== SRS2, ATP-dependent DNA helicase SRS2, Saccharomyces cerevisiae [P12954] ==

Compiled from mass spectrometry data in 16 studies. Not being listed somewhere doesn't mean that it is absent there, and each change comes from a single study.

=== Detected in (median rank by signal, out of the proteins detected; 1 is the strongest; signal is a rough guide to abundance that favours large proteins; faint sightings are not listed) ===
- cultured cells [no. 2600 of 3800 (8 studies, middle half 2000 to 2700)]

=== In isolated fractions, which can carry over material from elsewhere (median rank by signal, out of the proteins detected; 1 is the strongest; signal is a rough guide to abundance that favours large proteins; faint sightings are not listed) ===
- cultured cells, chromatin [no. 530 of 4600 (1 study)]

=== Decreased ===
- Zeocin vs untreated, in wild-type cells [chromatin fraction of alpha-factor G1-arrested Saccharomyces cerevisiae cells]: 1.5-fold (n=3)
- 2 h glycerol at 37°C vs glucose, wild type [Saccharomyces cerevisiae BY4741 cells]: 2-fold (n=4)
- desiccated and rehydrated soluble fraction vs total lysate [clarified lysate of Saccharomyces cerevisiae BY4742 cells from log-phase culture]: 1.7-fold (n=3)

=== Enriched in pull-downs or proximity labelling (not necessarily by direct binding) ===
- telomeric DNA bait vs control DNA bait pull-down [pull-downs with DNA baits from soluble protein extracts of wild-type Saccharomyces cerevisiae cells]: quantified only in telomere bait (n=4)

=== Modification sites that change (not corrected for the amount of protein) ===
- S893 phosphorylation (P12954): heat shock vs exponential growth, both untreated [Saccharomyces cerevisiae cells grown in SD medium]: 1.8-fold lower (n=3)
- T935 phosphorylation (P12954): rim15 deletion vs wild type, both treated with rapamycin for 1 h [Saccharomyces cerevisiae cells grown in synthetic dextrose complete medium]: 3.9-fold lower (n=3)
- T935 phosphorylation (P12954): nitrogen starvation vs exponential growth, wild type [Saccharomyces cerevisiae wild-type cells grown in synthetic dextrose complete medium]: 6.4-fold lower (n=6)